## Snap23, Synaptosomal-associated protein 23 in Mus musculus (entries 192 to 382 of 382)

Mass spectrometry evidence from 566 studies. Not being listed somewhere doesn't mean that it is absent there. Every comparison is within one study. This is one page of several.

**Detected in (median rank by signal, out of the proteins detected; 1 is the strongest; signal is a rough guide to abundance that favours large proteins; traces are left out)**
* spleen B cells; no. 2600 of 5900 (2 studies, 2500 to 2600)
* cytotoxic T cells; no. 2700 of 6600 (5 studies, 2600 to 4000)
* testis; no. 2500 of 5500 (8 studies, middle half 2300 to 3000)
* oocytes and preimplantation embryos; no. 1700 of 2600 (1 study)
* striatum; no. 3000 of 7800 (3 studies, 1700 to 5900)
* rectus femoris muscle; no. 1800 of 2700 (1 study)
* adipose tissue; no. 2800 of 6500 (1 study)
* saliva; no. 1800 of 2700 (1 study)
* KP-1 cells; no. 2100 of 3600 (1 study)
* muscle stem cells; no. 2600 of 5900 (2 studies, 1900 to 3400)
* gastric epithelial cells; no. 2300 of 4400 (1 study)
* cortical GFP-negative cells; no. 2200 of 3900 (2 studies)
* cerebral cortex; no. 2900 of 6800 (4 studies, 1500 to 4600)
* activated CD4+ T cells; no. 2400 of 4600 (2 studies, 2100 to 2700)
* quadriceps muscle; no. 2400 of 4700 (2 studies, 2200 to 2600)
* NCU10K cells; no. 2100 of 3600 (1 study)
* ovary; no. 3000 of 6900 (2 studies, 2200 to 3800)
* neural stem cells; no. 2300 of 4000 (3 studies, 1200 to 2500)
* prefrontal cortex; no. 2800 of 6200 (1 study)
* mammary xenograft tumor (Homo sapiens with Mus musculus); no. 3300 of 8100 (1 study)
* GT1-7 cells; no. 2400 of 4200 (1 study)
* cerebellum; no. 2900 of 6000 (5 studies, 2200 to 4300)
* brain; no. 3000 of 6600 (19 studies, middle half 2700 to 4000)
* Th17 cells; no. 2500 of 4600 (2 studies, 2100 to 3000)
* NSC-34 cells; no. 3100 of 6300 (1 study)
* B16-F10 cells; no. 3300 of 7400 (1 study)
* spermatocytes; no. 3300 of 7000 (1 study)
* oocytes; no. 2400 of 3700 (3 studies, 2100 to 2600)
* spinal cord; no. 2400 of 3500 (3 studies, 2100 to 3500)
* neuroblastoma tumor; no. 3700 of 8200 (2 studies, 3300 to 4000)
* naive CD8+ T cells; no. 2800 of 4700 (2 studies, 2600 to 3000)
* spermatogonia; no. 3500 of 7300 (1 study)
* proximal colon; no. 3100 of 5900 (1 study)
* hippocampus; no. 3100 of 5800 (13 studies, middle half 3000 to 3700)
* retinal progenitor cells; no. 2800 of 4700 (1 study)
* podocytes; no. 3100 of 5500 (2 studies, 1500 to 4700)
* small intestine; no. 3300 of 6000 (2 studies, 2500 to 4100)
* round spermatids; no. 3400 of 6100 (2 studies, 2900 to 3900)
* frontal cortex; no. 2800 of 4200 (1 study)
* B16 cells; no. 3200 of 5600 (1 study)
* cecum; no. 2800 of 4200 (1 study)
* spinal cord stem cell cultures; no. 3000 of 4900 (1 study)
* distal colon; no. 3400 of 6000 (1 study)
* cortico-hippocampal neurons; no. 2700 of 4000 (1 study)
* marginal zone B cells; no. 3100 of 4900 (1 study)
* ileum; no. 3400 of 6100 (1 study)
* splenic marginal zone B cells; no. 3100 of 4900 (1 study)
* hypothalamus; no. 3500 of 6300 (3 studies, 3300 to 4100)
* retina; no. 3500 of 5800 (3 studies, 2600 to 3600)
* thoracic aorta; no. 4100 of 7900 (1 study)
* cortex; no. 3800 of 6700 (1 study)
* lymph node T cells; no. 3900 of 7000 (1 study)
* embryonic cerebral cortex; no. 3700 of 6200 (2 studies)
* T cells; no. 3900 of 6800 (2 studies, 3400 to 4500)
* iKras PDAC cells; no. 3400 of 5100 (1 study)
* LLC cells; no. 3600 of 5500 (1 study)
* neural retina; no. 3600 of 5300 (1 study)
* thalamus; no. 4800 of 8800 (1 study)
* γδT17 cells; no. 4000 of 6100 (1 study)
* LM3 cells; no. 4000 of 5800 (1 study)
* dorsal root ganglion; no. 4800 of 7900 (3 studies, 2500 to 4800)
* hippocampal neurons; no. 5000 of 8000 (1 study)

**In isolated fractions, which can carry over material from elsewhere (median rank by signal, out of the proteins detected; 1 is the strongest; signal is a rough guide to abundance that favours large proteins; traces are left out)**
* splenic dendritic cells, plasma membrane; no. 77 of 1400 (1 study)
* bone marrow-derived macrophages, phagosomes; no. 110 of 2100 (1 study)
* E0771 LM2 cells, plasma membrane; no. 180 of 3300 (1 study)
* bone marrow-derived dendritic cells, phagosomes; no. 160 of 2300 (1 study)
* dermal microvascular endothelial cells, extracellular vesicles; no. 320 of 3300 (1 study)
* B16-F1 cells, extracellular vesicles; no. 230 of 1500 (1 study)
* dental epithelium, nucleus; no. 290 of 2000 (1 study)
* B16-F10 cells, extracellular vesicles; no. 280 of 1500 (1 study)
* B16-F1R2 cells, extracellular vesicles; no. 320 of 1500 (1 study)
* brain microvessels, microvascular fragments; no. 790 of 9100 (1 study)
* bone marrow, membranes; no. 770 of 8500 (1 study)
* RAW264.7 cells, phagosomes; no. 460 of 2800 (1 study)
* T-cell blasts, T-cell immunological synaptosomes; no. 540 of 3300 (1 study)
* TKE2 cells, extracellular vesicles; no. 320 of 1200 (1 study)
* prostate dorsolateral lobe, extracellular matrix; no. 340 of 1200 (1 study)
* T-cell blasts, exosomes; no. 560 of 3100 (1 study)
* embryonic stem cells, nucleus; no. 850 of 6700 (1 study)
* brain and spinal cord, myelin; no. 760 of 4400 (1 study)
* small intestinal epithelial cells, membranes; no. 940 of 6400 (1 study)
* striatum, synaptosomes; no. 1100 of 7800 (1 study)
* lung, nuclear extract; no. 1200 of 7400 (1 study)
* kidney, nuclear extract; no. 1300 of 7200 (1 study)
* MH-S cells, extracellular vesicles; no. 980 of 4300 (1 study)
* heart, membranes; no. 1100 of 4900 (1 study)
* bone marrow neutrophils, neutrophil extracellular traps (Mus musculus with SFTS virus); no. 980 of 4200 (1 study)
* liver, extracellular matrix; no. 840 of 2800 (1 study)
* mesothelial cells, membranes; no. 1200 of 6000 (1 study)
* embryonic fibroblasts, membranes; no. 980 of 3700 (1 study)
* brown adipocytes, mitochondria; no. 930 of 3200 (1 study)
* stem cells, chromatin; no. 1100 of 4600 (1 study)
* bone marrow neutrophils, neutrophil extracellular traps; no. 1200 of 4600 (1 study)
* GT1-7 cells, light organelle pellet; no. 1000 of 3500 (1 study)
* pluripotent stem cells, chromatin; no. 1300 of 5600 (1 study)
* hepatic stellate cells, membranes; no. 1100 of 3900 (1 study)
* liver, cytoplasm; no. 1900 of 6600 (1 study)

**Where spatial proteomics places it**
* plasma membrane; cortical neurons, kidney, liver, tibialis anterior muscle, E14TG2a cells

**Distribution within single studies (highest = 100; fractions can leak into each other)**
* glomerular endothelial cells 100, mesangial cells 50, podocytes 37
* kidney 100, liver 45, brain 25
* lung 100, kidney 37, thymus 27, spleen 21
* kidney 100, liver 50, brain 30
* lung 100, kidney 95, subcutaneous white adipose tissue 89, spleen 82, down to small intestine 34
* sciatic nerve 100, paw skin 62, dorsal spinal cord 60, dorsal root ganglion 32
* fractions of 4T1 cells: small extracellular vesicles 100, motile vesicles 82, blebbisomes 23, large extracellular vesicles 21, down to 2800 g pellet 17

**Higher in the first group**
* primary B cells from mouse lymph nodes, activated in culture; LPS + IL-4 stimulation vs naive: 3.2× (n=3)
* primary B cells from mouse lymph nodes, activated in culture; rapamycin vs no rapamycin, both with anti-IgM + anti-CD40 + IL-4: 1.6× (n=3)
* CD19+ B cells sorted from lymph nodes of adult C57BL/6 mice; LPS and IL-4 (24 h) vs naive: 2× (n=3)
* splenic CD23+ B cells from mice, purified and stimulated in vitro; TLR9 ligand added vs none, in wild-type B cells stimulated with anti-IgM and anti-CD40: 1.6× (n=4)
* splenic CD23+ B cells from mice, purified and stimulated in vitro; TLR9 ligand added vs none, in Rock1 knockout B cells stimulated with anti-IgM and anti-CD40: 1.6× (n=4)
* B cells purified from lymph nodes of adult C57BL/6 mice; anti-CD40 (40 h) vs naive: 1.6× (n=3)
* B cells purified from lymph nodes of adult C57BL/6 mice; anti-CD40 + IL-4 (40 h) vs naive: 1.9× (n=3)
* cytoplasmic fraction of bone marrow cells from INR leukemic mice co-cultured with bone marrow endothelial cells; Compound 27 Elovl1 inhibitor (5 days) vs vehicle: 1.6× (n=3)
* corpus callosum of mice; lysolecithin lesion at 7 dpi vs no injection: 2.2× (n=4)
* corpus callosum of mice; lysolecithin lesion at 14 dpi vs no injection: 2.4× (n=5)
* mouse embryonic fibroblasts and early iPSC colonies during reprogramming with Yamanaka factors; CYLD-deficient vs wild-type, day 4 of reprogramming: 1.6× (n=3)
* neutrophils differentiated from mouse Hoxb8 cells for 4 days vs mouse Hoxb8 cell-derived progenitors, before differentiation; day 4 neutrophils vs day 0 progenitors, control cells: 3× (n=3)
* intestinal epithelial cells isolated from the colon of mice; wild-type Citrobacter rodentium infection vs uninfected: 1.3× (n=2)
* kidney of C57BL/6J mice; 4 weeks vs 1 week of age: 1.6× (n=10)
* cultured primary mouse mast cells; IL-4 vs untreated: 1.6× (n=4)
* cultured primary mouse mast cells; IgE and IL-4 vs untreated: 1.8× (n=4)
* matrix vesicles isolated from extracellular matrix of MC3T3-E1 mouse osteoblast cultures; day 21 vs day 7 of osteogenic differentiation: 1.5× (n=3)
* mouse NIH-3T3 fibroblasts; valinomycin vs vehicle: 2.2× (n=3)
* oocytes isolated from mouse ovaries; postnatal day 5 vs day 2: 1.9× (n=6)
* phagosomes isolated from RAW264.7 mouse macrophages; IFN-γ activation vs resting: 2.1× (n=3)
* sorted male germ cells from mouse testis; round spermatids vs late diplotene spermatocytes: 1.6× (n=3)
* sorted male germ cells from mouse testis; zygotene vs leptotene spermatocytes: 1.9× (n=3)
* synaptic membrane fraction from striatum of mice; glutamatergic neuron-specific Fbxo7 knockout vs wild type: 2.1× (n=3)
* murine T cells; hypoxia vs normoxia, wild type: 1.9× (n=4)

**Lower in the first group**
* aorta of Ldlr-deficient mice; high-fat diet vs regular chow diet, 6 months: 1.9× (n=4)
* CD8 T cells from spleen of mice; Ant2 knockout vs wild type: quantified only in Wild type (n=5)
* epiblast-like cells differentiated for 48 h from mouse J1 embryonic stem cells vs naive mouse J1 embryonic stem cells cultured in 2i/LIF; epiblast-like cells (48 h differentiation) vs naive embryonic stem cells, both wild type: 1.5× (n=3)
* mouse embryonic stem cell-derived gastruloids; 120 h vs 0 h: 1.5× (n=3)
* heart of young mice; cardiac-specific Cox10 knockout vs wild type: 1.4× (n=5)
* kidney lysosomal fractions of mice; AEP knockout vs wild type: 2.2× (n=3)
* kidney of adult mice; unilateral ureteral obstruction vs sham operation: 1.7× (n=5)
* whole lenses of postnatal day 1 C57BL/6J mice vs whole lenses of embryonic day 15.5 C57BL/6J mice; postnatal day 1 vs embryonic day 15.5, wild type: 1.4× (n=3)
* mouse NIH-3T3 fibroblasts; valinomycin with oleic acid vs valinomycin alone: 2.8× (n=3)
* primary hepatocytes isolated from liver of adult male C57BL/6NTac mice and 2D-cultured vs liver of adult male C57BL/6NTac mice; 24 h 2D culture of primary hepatocytes vs whole liver: 2.1× (n=8)

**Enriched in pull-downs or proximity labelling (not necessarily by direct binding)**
* streptavidin pull-downs of biotinylated proteins from cortex of adult mice with astrocyte-specific AAV expression; astrocyte TurboID pull-down vs tdTomato control pull-down, both PBS-injected: 9.9× (n=3)
* streptavidin pull-downs of biotinylated proteins from cortex of adult mice with astrocyte-specific AAV expression; astrocyte TurboID pull-down vs tdTomato control pull-down, both LPS-injected: quantified only in TurboID LPS (n=3)
* streptavidin pull-downs of V5-FZD4-BioID from mouse bEnd.3 brain endothelial cells vs streptavidin pull-downs of GFP-BioID from mouse bEnd.3 brain endothelial cells; FZD4-BioID pull-down vs GFP-BioID pull-down: 11× (n=2)
* streptavidin pull-downs from mouse cells expressing ectromelia virus C15 protein constructs; C15-TurboID proximity labeling vs 802-TurboID control: quantified only in Turbo-C15 (n=5)
* streptavidin pull-downs of biotin-tetrazine clicked proteins from mouse DC2.4 dendritic cells; 10 µM sterculic acid vs vehicle, no LPS: 3.7× (n=3)
* streptavidin pull-downs of biotin-tetrazine clicked proteins from mouse DC2.4 dendritic cells; 10 µM sterculic acid vs vehicle, both after 100 ng/mL LPS for 24 h: 3.7× (n=3)
* streptavidin pull-downs from mouse HT-22 hippocampal cells; BACE1-BirA (24 h biotin) vs sham-transfected control (48 h biotin): quantified only in BACE1-BirA 24 h (n=3)
* streptavidin pull-downs from mouse HT-22 hippocampal cells; BACE1-BirA (48 h biotin) vs sham-transfected control (48 h biotin): quantified only in BACE1-BirA 48 h (n=3)
* acyl-biotin exchange pull-downs from immortalized mouse bone marrow-derived macrophages; hydroxylamine-treated vs no-hydroxylamine control, untreated cells: quantified only in untreated HA+ (n=3)
* acyl-biotin exchange pull-downs from immortalized mouse bone marrow-derived macrophages; hydroxylamine-treated vs no-hydroxylamine control, LPS-stimulated cells: quantified only in LPS HA+ (n=3)
* streptavidin pull-downs from sternocleidomastoid muscle of biotin-injected mice; neurofascin-155-TurboID proximity labelling vs no-TurboID control: quantified only in Nfasc-TurboID (n=2)

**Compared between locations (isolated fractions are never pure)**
* extracellular vesicles from mouse 4T1 breast cancer cells; MoVes vs large EVs: 3.4× higher (n=3)
* Mus musculus bone marrow monocytes; CD11b-high vs CD11b-low precursors, both from control mice: 1.6× higher (n=4)
* Mus musculus; brain capillary fraction vs whole brain lysate: 3.5× higher (n=4)
* Mus musculus; isolated brain endothelial cells vs full brain tissue: 32× higher (n=4)
* Mus musculus; GFP-positive interneurons vs GFP-negative cells, both sham: 1.7× higher (n=6)
* Mus musculus; dorsal spinal cord vs dorsal root ganglia: 1.9× higher (n=6)
* Mus musculus; kidney vs brain: 4× higher (n=2)
* Mus musculus; kidney vs brain: 3.3× higher (n=2)
* Mus musculus nuclear extract; kidney vs liver, ZT4: 2.1× higher (n=3)
* Mus musculus nuclear extract; kidney vs liver, ZT7: 2.1× higher (n=3)
* Mus musculus; liver vs brain: 1.8× higher (n=2)
* Mus musculus; liver vs brain: 1.7× higher (n=2)
* Mus musculus; lung vs kidney: 2.2× higher (n=3)
* Mus musculus membranes; lung vs liver: 2.2× higher (n=3)
* Mus musculus nuclear extract; lung vs liver, ZT7: 4× higher (n=3)
* Mus musculus nuclear extract; lung vs liver, ZT10: 3.4× higher (n=3)
* Mus musculus; mesangial cells vs endothelial cells: 1.9× lower (n=5)
* mouse neural stem cells; nucleus vs cytosol: 1.9× higher (n=4)
* Mus musculus; pDC vs cDC2: 1.7× lower (n=4)
* Mus musculus; podocytes vs endothelial cells: 2.7× lower (n=5)
* heart tissue of mice; right atrium vs right ventricle: 1.7× higher (n=3)
* Mus musculus T-cell blasts; TIS vs parental cell lysate: 54× higher (n=3)
* Mus musculus T-cell blasts; exosomes vs parental cell lysate: 85× higher (n=3)
* Mus musculus T-cell blasts; TIS vs parental cell lysate: 59× higher (n=3)
* Mus musculus T-cell blasts; exosomes vs parental cell lysate: 5.6× higher (n=3)

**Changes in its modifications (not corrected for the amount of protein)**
* S110 phosphorylation (O09044): mouse 3T3-L1 adipocytes differentiated in culture; insulin (100 nM, 10 min) vs no insulin, in MPQ-treated cells: 3.2× lower (n=4)
* S110 phosphorylation (O09044): mouse Ba/F3 pro-B cells expressing JAK2; JAK2 V617F vs wild-type JAK2, both untreated: 2.2× lower (n=4)
* S110 phosphorylation (O09044): mouse Ba/F3 pro-B cells expressing JAK2 V617F; Ybx1 shRNA knockdown vs non-targeting shRNA: 3.3× higher (n=4)
* S110 phosphorylation (O09044): liver of mice; long-acting glucagon analogue vs vehicle, chow diet: 1.9× lower (n=4)
* S110 phosphorylation (O09044): mouse mammary tumour cells with a conditional p38a (Mapk14) allele, SILAC-labelled cultures, phosphopeptide-enriched; p38a deletion (4-hydroxytamoxifen) vs ethanol vehicle: 1.6× higher (n=7)
* S110 phosphorylation (O09044): striatum of mice; low dose SKF vs vehicle: 2.9× lower (n=4)
* S112 phosphorylation (O09044): mouse 3T3-L1 adipocytes differentiated in culture; chronic insulin vs untreated, both insulin-stimulated: 2.5× higher (n=4)
* S112 phosphorylation (O09044): mouse 3T3-L1 adipocytes differentiated in culture; TNF vs untreated, both insulin-stimulated: 1.9× higher (n=4)
* S112 phosphorylation (O09044): mouse 3T3-L1 adipocytes differentiated in culture; TNF vs untreated, both unstimulated: 1.9× higher (n=4)
* S20 phosphorylation (O09044): mouse 3T3-L1 adipocytes differentiated in culture; TNF vs untreated, both insulin-stimulated: 1.5× higher (n=4)
* S20 phosphorylation (O09044): ULK1/ULK2 double knockout mouse embryonic fibroblasts; HBSS starvation (1 h) vs fed DMEM, in ULK1-re-expressing cells: 1.5× higher (n=5)
* S20 phosphorylation (O09044): mouse NMuMG mammary epithelial cells stably expressing the indicated construct; Fgfr2 lacking exon 18 vs full-length Fgfr2: 1.6× lower (n=4)
* S20 phosphorylation (O09044): mouse NMuMG mammary epithelial cells stably expressing the indicated construct; Fgfr2 lacking exon 18 fused to Bicc1 vs full-length Fgfr2 fused to Bicc1: 1.5× lower (n=3)
* T24 phosphorylation (O09044): mouse 3T3-L1 adipocytes differentiated in culture; insulin (100 nM, 10 min) vs no insulin, in dexamethasone-treated cells: 5.4× lower (n=4)
* T24 phosphorylation (O09044): mouse 3T3-L1 adipocytes differentiated in culture; insulin (100 nM, 10 min) vs no insulin, in antimycin A-treated cells: 4.1× lower (n=4)
* Y99 phosphotyrosine (O09044): mouse NMuMG mammary epithelial cells stably expressing the indicated construct; Fgfr2 lacking exon 18 vs full-length Fgfr2: 2× higher (n=3)